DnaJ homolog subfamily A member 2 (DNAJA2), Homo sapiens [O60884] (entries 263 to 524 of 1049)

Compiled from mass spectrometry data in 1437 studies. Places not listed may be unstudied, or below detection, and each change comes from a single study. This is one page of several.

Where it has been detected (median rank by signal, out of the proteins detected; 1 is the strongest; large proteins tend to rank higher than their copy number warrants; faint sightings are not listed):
  HT-29 cells	rank 1100 of 7100 (6 studies, 850 to 1400)
  pheochromocytoma cells	rank 760 of 3600 (1 study)
  iPSC-derived midbrain dopaminergic neurons	rank 1000 of 6800 (2 studies, 970 to 1100)
  SK-MEL-28 cells	rank 1300 of 11000 (1 study)
  iPSC-derived midbrain progenitor cells	rank 1000 of 6700 (1 study)
  CHLA-266 cells	rank 660 of 2700 (1 study)
  MDA-MB-436 cells	rank 510 of 1600 (1 study)
  HepG2 cells	rank 970 of 5800 (21 studies, middle half 660 to 1200)
  A549 cells (Homo sapiens with Human adenovirus C serotype 5)	rank 950 of 5600 (1 study)
  iPSC-derived dopaminergic neurons	rank 1200 of 8800 (1 study)
  astrocytes	rank 800 of 4000 (3 studies, 690 to 920)
  Purkinje cells	rank 740 of 3400 (1 study)
  thoracic aorta	rank 1000 of 6800 (1 study)
  Panc-1 cells	rank 950 of 5600 (8 studies, middle half 850 to 1000)
  olfactory bulb	rank 700 of 3000 (2 studies, 520 to 890)
  alveolar type 2 epithelial cells	rank 650 of 2600 (1 study)
  glioblastoma	rank 750 of 3400 (8 studies, middle half 700 to 900)
  TT cells	rank 1200 of 8100 (1 study)
  HGEK-16 gingival keratinocytes (Homo sapiens with Aggregatibacter aphrophilus with Aggregatibacter actinomycetemcomitans)	rank 740 of 3300 (1 study)
  Hep3B2.1-7 cells	rank 1000 of 6600 (1 study)
  adipose-derived stem cells	rank 720 of 3100 (1 study)
  bone marrow mesenchymal progenitor cells	rank 760 of 3500 (1 study)
  acute myeloid leukemia cells	rank 850 of 4300 (1 study)
  LNCaP cells	rank 910 of 5000 (8 studies, middle half 650 to 1300)
  pancreatic stellate cells	rank 840 of 4200 (1 study)
  T24 cells	rank 860 of 4400 (4 studies, 260 to 1100)
  NT2 cells	rank 1000 of 6100 (2 studies, 890 to 1100)
  CD4+ CAR-T cells	rank 930 of 5100 (1 study)
  KARPAS-45 cells	rank 760 of 3400 (1 study)
  CHP-212 cells	rank 570 of 1900 (1 study)
  fibroblasts	rank 990 of 5700 (6 studies, 700 to 1300)
  SK-BR-3 cells	rank 980 of 5600 (3 studies, 490 to 1600)
  Huh7 cells	rank 1100 of 7000 (12 studies, middle half 910 to 1300)
  left ventricle	rank 930 of 5000 (5 studies, 590 to 1200)
  iPSC-derived astrocytes (Homo sapiens with JC polyomavirus)	rank 1100 of 7600 (1 study)
  AsPC-1 cells	rank 830 of 4000 (3 studies, 690 to 900)
  Burkitt lymphoma tumor	rank 920 of 4900 (1 study)
  QH cells	rank 780 of 3500 (1 study)
  LS174T cells	rank 910 of 4700 (2 studies, 830 to 990)
  SiHa cells (Homo sapiens with Human papillomavirus type 16)	rank 830 of 3900 (1 study)
  left atrium	rank 960 of 5300 (1 study)
  Huh-7 Lunet cells	rank 690 of 2700 (1 study)
  midbrain organoids	rank 880 of 4400 (2 studies, 590 to 1200)
  metastatic tumor	rank 610 of 2100 (1 study)
  epidermis of skin equivalent	rank 810 of 3700 (1 study)
  BxPC-3 cells	rank 780 of 3300 (3 studies, 770 to 800)
  LUHMES cells	rank 920 of 4700 (2 studies, 630 to 1200)
  cerebral cortex	rank 1000 of 5500 (5 studies, 710 to 1200)
  bronchial epithelial cells	rank 910 of 4600 (2 studies, 850 to 980)
  osteoblasts	rank 1100 of 7100 (1 study)
  MelJuSo cells	rank 960 of 5000 (2 studies, 800 to 1100)
  brain organoids (Homo sapiens with Oropouche virus)	rank 980 of 5200 (1 study)
  bronchial epithelial cells (Homo sapiens with Severe acute respiratory syndrome-related coronavirus)	rank 1000 of 5400 (1 study)
  luminal progenitor cells	rank 1000 of 5800 (1 study)
  LM3 cells	rank 990 of 5300 (1 study)
  SUM159PT cells	rank 1000 of 5600 (5 studies, 520 to 1900)
  BJ-5ta cells	rank 1100 of 6400 (1 study)
  maternal-fetal contact region	rank 480 of 1200 (1 study)
  HD-MB03 cells	rank 900 of 4300 (2 studies, 850 to 950)
  LOUCY cells	rank 830 of 3600 (1 study)
  SEM cells	rank 1200 of 8100 (1 study)
  SGBS preadipocytes	rank 700 of 2600 (1 study)
  T-REx-293 cells	rank 1200 of 7100 (2 studies, 1000 to 1300)
  WM239A cells	rank 1200 of 7200 (1 study)
  A549-ACE2 cells (Homo sapiens with Severe acute respiratory syndrome-related coronavirus)	rank 1000 of 5700 (1 study)
  NT2-D1 cells	rank 960 of 4800 (1 study)
  UM-UC-3 cells	rank 890 of 4100 (2 studies, 800 to 980)
  GAMG cells	rank 1200 of 7000 (2 studies, 1100 to 1200)
  frontal cortex	rank 870 of 3900 (4 studies, 300 to 1100)
  aortic smooth muscle cells	rank 1000 of 5300 (1 study)
  substantia nigra	rank 990 of 5000 (2 studies, 970 to 1000)
  SUP-T1 cells	rank 720 of 2700 (2 studies, 530 to 920)
  MCF10A cells	rank 1000 of 5600 (9 studies, middle half 960 to 1200)
  MDA-MB-231 cells	rank 920 of 4300 (38 studies, middle half 690 to 1200)
  hCMEC/D3 cells	rank 1000 of 5500 (2 studies, 770 to 1300)
  liver spheroids	rank 850 of 3700 (2 studies, 770 to 930)
  Huh1 cells	rank 1100 of 5900 (2 studies, 1000 to 1100)
  HMy2.C1R cells	rank 1200 of 7700 (1 study)
  MRC-5 cells	rank 830 of 3500 (3 studies, 580 to 860)
  germinal vesicle oocytes	rank 1100 of 6000 (1 study)
  C1R cells	rank 660 of 2200 (1 study)
  DKFZ-BT40 cells	rank 1100 of 5600 (1 study)
  RD cells	rank 1200 of 7700 (2 studies, 1100 to 1300)
  tear fluid	rank 770 of 3000 (5 studies, 550 to 1700)
  anterior lens capsule	rank 1000 of 5500 (1 study)
  premotor cortex	rank 860 of 3700 (1 study)
  Mono-Mac-6 cells	rank 1100 of 6000 (1 study)
  THP-1 macrophages	rank 970 of 4800 (9 studies, middle half 870 to 1100)
  A549 cells (Homo sapiens with Severe acute respiratory syndrome coronavirus 2)	rank 900 of 4100 (4 studies, 600 to 1500)
  sperm	rank 720 of 2600 (9 studies, middle half 660 to 820)
  BT-549 cells	rank 1100 of 5900 (4 studies, 940 to 1300)
  MOLT-16 cells	rank 820 of 3400 (1 study)
  U-87 MG cells	rank 1300 of 7900 (2 studies, 880 to 1700)
  intestinal organoid monolayers (Homo sapiens with microbial community)	rank 1100 of 6300 (1 study)
  jejunal enterocytes	rank 1100 of 6200 (1 study)
  naive T cells	rank 1100 of 5400 (1 study)
  SK-N-SH cells (Homo sapiens with West Nile virus)	rank 820 of 3200 (1 study)
  medulloblastoma	rank 1300 of 7700 (2 studies, 930 to 1600)
  nasal mucosa	rank 910 of 4000 (1 study)
  MM6 cells	rank 1100 of 5900 (1 study)
  high-grade glioma	rank 850 of 3500 (2 studies, 820 to 880)
  breast cell lines	rank 700 of 2300 (1 study)
  brainstem organoids	rank 800 of 3000 (1 study)
  dorsolateral prefrontal cortex	rank 780 of 2800 (1 study)
  memory T cells	rank 1100 of 5500 (1 study)
  melanoma	rank 1200 of 7300 (3 studies, 1200 to 2200)
  DLD-1 cells	rank 900 of 3800 (9 studies, middle half 900 to 940)
  SK-N-SH cells	rank 840 of 3300 (1 study)
  synovial fibroblasts	rank 1100 of 6000 (1 study)
  RPE1 cells	rank 900 of 3800 (4 studies, 640 to 1400)
  cortical neurons	rank 680 of 2200 (1 study)
  BT-474 cells	rank 1100 of 5800 (4 studies, 910 to 1800)
  liver sinusoidal endothelial cells	rank 1200 of 6800 (1 study)
  NCI-H838 cells	rank 820 of 3100 (1 study)
  A-498 cells	rank 1100 of 5300 (2 studies, 960 to 1200)
  iPS cells	rank 850 of 3400 (5 studies, 620 to 930)
  skull	rank 960 of 4200 (2 studies, 860 to 1100)
  iPSC-derived endothelial cells	rank 1200 of 6700 (1 study)
  MOLT-4 cells	rank 1100 of 5600 (2 studies, 760 to 1500)
  bronchial epithelial cells (Homo sapiens with Severe acute respiratory syndrome coronavirus 2)	rank 1100 of 5400 (1 study)
  IMR-90 cells	rank 1300 of 7500 (1 study)
  PEO1 cells	rank 1200 of 6300 (1 study)
  LNCaP AI cells	rank 1200 of 6700 (1 study)
  colorectal tumor	rank 950 of 4000 (5 studies, 860 to 3400)
  CCRF-CEM cells	rank 900 of 3600 (1 study)
  brain endothelial cells	rank 1400 of 8500 (1 study)
  bone marrow mesenchymal stem cells	rank 950 of 4000 (3 studies, 880 to 1600)
  H226 cells	rank 840 of 3100 (1 study)
  DAOY cells	rank 1200 of 5900 (2 studies, 640 to 1700)
  iPSC-derived cardiomyocyte differentiation culture	rank 990 of 4400 (1 study)
  MO3.13 cells	rank 640 of 1800 (4 studies, 44 to 1400)
  WPMY-1 cells	rank 830 of 3100 (1 study)
  SK-OV-3 cells	rank 940 of 3900 (5 studies, 650 to 1700)
  HFF-1 cells (Homo sapiens with Human betaherpesvirus 5)	rank 1100 of 5100 (1 study)
  triple-negative breast cancer cells	rank 720 of 2300 (1 study)
  intermediate monocytes	rank 970 of 4100 (1 study)
  blood outgrowth endothelial cells	rank 1400 of 8300 (1 study)
  keratinocytes	rank 970 of 4100 (6 studies, 860 to 1300)
  blood	rank 880 of 3400 (1 study)
  mammary epithelial and breast cancer cell lines	rank 990 of 4300 (1 study)
  PC-3 cells	rank 1200 of 5800 (10 studies, middle half 810 to 1400)
  SK-N-SH cells (Homo sapiens with Japanese encephalitis virus)	rank 860 of 3200 (1 study)
  ovarian tumor	rank 1300 of 7300 (3 studies, 910 to 1600)
  2102Ep cells	rank 860 of 3200 (1 study)
  cardiac fibroblasts	rank 960 of 3900 (1 study)
  Caki-1 cells	rank 720 of 2200 (3 studies, 370 to 1200)
  MCF-7 cells	rank 990 of 4200 (36 studies, middle half 800 to 1300)
  cardiac microtissue	rank 880 of 3300 (1 study)
  temporal cortex	rank 1100 of 4800 (2 studies, 910 to 1200)
  ChiPS4 cells	rank 950 of 3900 (1 study)
  valve interstitial cells	rank 1300 of 7600 (1 study)
  pericytes	rank 1200 of 6500 (1 study)
  lymphoblastoid cells	rank 920 of 3600 (2 studies, 730 to 1100)
  lentoid bodies	rank 1400 of 8700 (1 study)
  testicular peritubular cells	rank 770 of 2600 (2 studies, 680 to 870)
  colon goblet cells	rank 1300 of 6800 (1 study)
  Tig120 fibroblasts	rank 900 of 3500 (1 study)
  HUVEC	rank 1200 of 6300 (6 studies, 960 to 1500)
  lung	rank 1100 of 5300 (6 studies, 920 to 1900)
  SU.86.86 cells	rank 1400 of 7900 (1 study)
  fibroblasts (Homo sapiens with Murine respirovirus)	rank 1300 of 7300 (1 study)
  WM-266-4 cells	rank 760 of 2500 (1 study)
  MEG-01 cells	rank 1300 of 7300 (2 studies)
  OVCAR-3 cells	rank 1300 of 7300 (3 studies, 870 to 1700)
  dermal lymphatic endothelial cells	rank 1100 of 4600 (1 study)
  ACHN cells	rank 910 of 3400 (1 study)
  MFM223 and MDA-MB-231 cells	rank 1300 of 6900 (1 study)
  P12-ICHIKAWA cells	rank 900 of 3300 (1 study)
  esophagus	rank 1200 of 5800 (3 studies, 830 to 1300)
  stem cell-derived cardiomyocyte aggregates	rank 980 of 4000 (1 study)
  cancer-associated fibroblasts	rank 1300 of 6700 (2 studies, 580 to 2000)
  DKFZ-BT66 cells	rank 1200 of 5700 (1 study)
  meibomian gland carcinoma cells	rank 960 of 3800 (1 study)
  kidney endothelial cells	rank 1400 of 8500 (1 study)
  neutrophils	rank 860 of 3100 (4 studies, 480 to 1700)
  LN-229 cells	rank 840 of 2900 (1 study)
  myoblasts (Homo sapiens with Zika virus)	rank 900 of 3300 (1 study)
  Huh7 cells (Homo sapiens with Severe acute respiratory syndrome coronavirus 2)	rank 1200 of 5900 (2 studies, 980 to 1400)
  gingival fibroblasts (Homo sapiens with Human alphaherpesvirus 1)	rank 1100 of 5200 (1 study)
  ascending colon	rank 750 of 2300 (1 study)
  epidermal keratinocytes	rank 860 of 2900 (3 studies, 480 to 920)
  perirhinal cortex	rank 1100 of 4900 (1 study)
  AC16 cells (Homo sapiens with Severe acute respiratory syndrome coronavirus 2)	rank 1000 of 4400 (1 study)
  liver microtissues	rank 570 of 1300 (1 study)
  PeTa cells	rank 960 of 3700 (1 study)
  peripheral blood mononuclear cells	rank 1200 of 5900 (5 studies, 850 to 1800)
  BPH1 cells	rank 630 of 1600 (1 study)
  hepatic stellate cells	rank 1300 of 6400 (1 study)
  NCI-H660 cells	rank 1600 of 9500 (1 study)
  tonsil	rank 1100 of 5000 (1 study)
  T cells	rank 980 of 3700 (7 studies, 630 to 1800)
  liver endothelial cells	rank 1500 of 8400 (1 study)
  bone marrow leukemic blasts	rank 750 of 2200 (1 study)
  MM.1S cells	rank 1200 of 5600 (8 studies, middle half 1000 to 1300)
  cardiac endothelial cells	rank 1500 of 8400 (1 study)
  lung endothelial cells	rank 1500 of 8500 (1 study)
  low-density neutrophils	rank 920 of 3200 (1 study)
  Ewing sarcoma cells	rank 1400 of 7300 (1 study)
  22Rv1 cells	rank 1100 of 5100 (9 studies, middle half 790 to 1400)
  H441 cells	rank 1400 of 7600 (3 studies, 910 to 1900)
  mesenchymal stem cells	rank 1100 of 4800 (4 studies, 850 to 1200)
  Huh7 cells (Homo sapiens with Zika virus)	rank 690 of 1800 (1 study)
  HFE145 cells	rank 790 of 2400 (1 study)
  CA1 region of hippocampus	rank 1200 of 5300 (1 study)
  tumor	rank 1300 of 6200 (1 study)
  CHME3 cells	rank 1000 of 3800 (1 study)
  SW1710 cells	rank 820 of 2500 (1 study)
  hTERT-BJ-5ta fibroblasts	rank 780 of 2300 (1 study)
  NUGC-4 cells	rank 790 of 2300 (1 study)
  vertebra	rank 1200 of 5700 (1 study)
  SUIT-2 cells	rank 780 of 2300 (2 studies, 770 to 790)
  iPSC-derived cardiomyocytes	rank 1100 of 4600 (8 studies, middle half 840 to 1200)
  right ventricle myocardium	rank 840 of 2600 (1 study)
  skeletal muscle	rank 760 of 2200 (15 studies, middle half 640 to 980)
  HMEC-1 cells	rank 950 of 3300 (1 study)
  craniopharyngioma	rank 990 of 3600 (1 study)
  MKL-1 cells (Homo sapiens with Merkel cell polyomavirus)	rank 1000 of 3900 (1 study)
  neural stem cell spheroids	rank 850 of 2600 (1 study)
  WaGa cells (Homo sapiens with Merkel cell polyomavirus)	rank 1100 of 4200 (1 study)
  adrenal medulla	rank 820 of 2400 (1 study)
  tumor pericytes	rank 1200 of 5600 (1 study)
  HPAF-II cells	rank 1000 of 3800 (2 studies, 750 to 1300)
  3D bone model	rank 960 of 3300 (1 study)
  intervertebral disc (Homo sapiens with Mycobacterium tuberculosis)	rank 620 of 1400 (1 study)
  organotypic epidermis	rank 1400 of 6700 (1 study)
  NCI-H929 cells	rank 1500 of 8500 (1 study)
  hepatocyte spheroids	rank 950 of 3200 (3 studies, 850 to 960)
  EGI-1 cells	rank 1300 of 5800 (1 study)
  OCI cells	rank 900 of 2900 (1 study)
  choroid plexus organoids	rank 1300 of 6300 (1 study)
  HPDE cells	rank 840 of 2500 (1 study)
  blood serum	rank 610 of 1300 (1 study)
  bladder cancer cell lines	rank 1200 of 4900 (1 study)
  DU145 cells	rank 1300 of 6200 (2 studies, 1100 to 1600)
  pancreatic ductal adenocarcinoma cells	rank 640 of 1400 (1 study)
  BT12 cells	rank 820 of 2400 (1 study)
  epidermis	rank 730 of 1900 (1 study)
  T47D cells	rank 1100 of 4300 (8 studies, middle half 930 to 1100)
  Ishikawa cells	rank 1200 of 5400 (2 studies, 1200 to 1300)
  PEER cells	rank 980 of 3400 (1 study)
  left ventricle myocardium	rank 890 of 2700 (2 studies, 830 to 940)
  activated CD4+ T cells	rank 1000 of 3400 (1 study)
  CD8+ T cell clones	rank 910 of 2800 (1 study)
  pericytes (Homo sapiens with Severe acute respiratory syndrome coronavirus 2)	rank 1400 of 6500 (1 study)
  hippocampus	rank 1100 of 4100 (4 studies, 500 to 1500)
  muscle-tendon tissue	rank 930 of 3000 (1 study)
  naive B cells	rank 980 of 3300 (2 studies, 900 to 1100)
  cartilage chondrocytes	rank 950 of 3100 (1 study)
  pelvis	rank 1300 of 5400 (1 study)
  pericytes (Homo sapiens with Human immunodeficiency virus 1 with Severe acute respiratory syndrome coronavirus 2)	rank 1400 of 6500 (1 study)
  SW480 and SW620 cells	rank 1000 of 3700 (1 study)
  brain	rank 1200 of 5100 (3 studies, 1100 to 1400)
  liver metastasis	rank 1400 of 7000 (1 study)
  PNT1A cells	rank 1200 of 5300 (1 study)
  prostate cancer organoids	rank 1400 of 7100 (1 study)
  entorhinal cortex	rank 1200 of 4800 (1 study)
  lymph node perfusate	rank 660 of 1500 (1 study)
  transplanted colon organoids	rank 1200 of 4700 (1 study)
  T-ALL cells	rank 1200 of 4800 (2 studies, 1100 to 1300)
  Hs 766T cells	rank 850 of 2400 (2 studies, 760 to 940)
  olfactory mucosa	rank 1000 of 3300 (1 study)
  neuroepithelial stem cells	rank 990 of 3200 (1 study)